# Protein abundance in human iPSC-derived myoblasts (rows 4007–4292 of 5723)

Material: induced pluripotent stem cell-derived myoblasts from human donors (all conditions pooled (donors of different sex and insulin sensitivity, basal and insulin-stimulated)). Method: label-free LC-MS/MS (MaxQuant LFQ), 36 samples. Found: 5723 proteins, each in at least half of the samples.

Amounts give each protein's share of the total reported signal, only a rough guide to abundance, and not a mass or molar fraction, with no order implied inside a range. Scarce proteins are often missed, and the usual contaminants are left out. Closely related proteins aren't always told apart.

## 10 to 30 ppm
  AAR2
  ACBD5
  ACTN3
  ACTR8
  AFAP1
  AFG2A
  AGPAT5
  AK6
  AMOT
  AMPD3
  ANAPC2
  AP1S1
  APIP
  APOL2
  APPL2
  ARHGAP10
  ARHGEF12
  ARHGEF40
  ARMC8
  ASCC1
  ATG5
  ATP1A2
  ATPAF2
  AURKB
  B3GAT3
  BAD
  BCR
  BCS1L
  BNIP1
  BUD13
  C17orf75
  C1orf50
  CADM4
  CAPN6
  CASC3
  CCDC90B
  CCZ1/CCZ1B
  CDKN1C
  CEP97
  CHD7
  CHKA
  CIP2A
  CIT
  CKS1B
  CNOT10
  CUTC
  CYFIP2
  DAB2
  DCBLD2
  DDA1
  DDX31
  DEF6
  DIP2A
  DLGAP5
  DTNBP1
  DVL3
  DYM
  EDEM3
  EFR3A
  EIF4ENIF1
  ELAVL2/ELAVL4
  EPB41L5
  F8A1
  FAM227A
  FAM98A
  FANCI
  FBLN1
  FGD4
  FHIP2A
  FILIP1
  FLRT3
  FNTB
  FRMD6
  FRMD8
  FTSJ1
  GDF15
  GEMIN6
  GINS4
  GNAI1
  GNB4
  GPAM
  GPSM2
  GSDMD
  GSTZ1
  GTPBP10
  HEATR5B
  HMGN5
  HOMER1
  IFT74
  IGF1R
  IMPACT
  INA
  INTS9
  IREB2
  ITSN2
  KGD4
  KHDC4
  KIAA2013
  KIF20A
  KIF23
  LANCL2
  LIMCH1
  LTV1
  MANBA
  MAP2K3
  MAP4K5
  MBD1
  MED15
  MED17
  MED23
  MED27
  METTL15
  MGRN1
  MICOS13
  MIOS
  MOB3A
  MOSPD2
  MRPL18
  MRPL20
  MRPL23
  MXRA7
  MYPN
  NAA20
  NBN
  NDC80
  NDUFB9
  NDUFC2
  NEDD8
  NFXL1
  NLRP2
  NME3
  NME7
  NMES1
  NMNAT1
  NRP1
  NSUN5
  NT5C3A
  NT5DC3
  NUB1
  NUCKS1
  NUSAP1
  NVL
  OPA3
  OPLAH
  ORMDL2
  OSBPL10
  P3H4
  PAAF1
  PARG
  PBX1
  PGPEP1
  PHC2
  PHYHD1
  PLOD2
  POLR1E
  POM121
  PPP1R12C
  PRMT9
  PSMG2
  PSMG3
  PWWP2A
  PYCR3
  QNG1
  RAB4A
  RACGAP1
  RAD54L2
  RB1CC1
  RBCK1
  RCHY1
  RCL1
  RCOR3
  RGS10
  RLIG1
  RNF25
  RPIA
  RPP40
  RPTOR
  RPUSD2
  SAP130
  SAP30BP
  SCLY
  SDHB
  SELENOW
  SERINC1
  SH3KBP1
  SHROOM3
  SIGMAR1
  SIL1
  SIN3B
  SIPA1
  SIPA1L2
  SIRT2
  SKP2
  SLC17A5
  SLC35B2
  SLC39A14
  SLC7A1
  SLIT2
  SMARCAD1
  SMDT1
  SMYD1
  SNF8
  SNX17
  SOS1
  SPG21
  SRBD1
  SRP19
  STEAP3
  SULF2
  SULT1A3
  TBC1D9B
  TEAD1
  TFB1M
  TGFBRAP1
  TLK2/TLK1
  TMEM65
  TMEM87A
  TOM1L1
  TOM1L2
  TOMM7
  TP53BP2
  TRAPPC11
  TRIM24
  TRIM3
  TRMT61A
  TSEN34
  TTC19
  TXNL4A
  UBE2G2
  UBTD2/UBTD1
  UQCC2
  UTP25
  VMA21
  VMA22
  WDR81
  YEATS4
  YIF1B
  YTHDF1
  ZFYVE1
  ZMAT2
  ZMYM4
  ZNF330
  ZNF451
  ZNF579
  ZNF598
  ZNF622

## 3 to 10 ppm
  C5orf22
  CEP250
  CHMP7
  CYBRD1
  DHX8
  DOCK6
  GALK2
  GPD1L
  HMG20A
  LGALS8
  LNPK
  LRWD1
  LZTS1
  MED12
  MEPCE
  Mgu
  MRPL22
  NHP2
  PARP14
  PGGT1B
  PIK3C3
  PLPP1
  PM20D2
  PRKAB2
  RALGAPB
  RETSAT
  RIF1
  SIRT3
  SRGAP1
  SYNRG
  TCF20
  THBD
  TMED3
  TMEM70
  TRAPPC4
  TTC5
  UBE2S
  UBE2T
  USP25
  WNK3